PF3D7_1461600, Splicing factor 3B subunit 2, putative, Plasmodium falciparum [Q8IKL7]

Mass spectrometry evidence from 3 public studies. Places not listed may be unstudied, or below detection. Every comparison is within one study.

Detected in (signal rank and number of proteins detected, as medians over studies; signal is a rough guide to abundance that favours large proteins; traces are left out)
- gametocytes: #930 of 4300 (1 study)
- cultured cells: #1300 of 3800 (2 studies, 1200 to 1300)
- asexual blood stage (Plasmodium falciparum with Homo sapiens): #2000 of 5900 (1 study)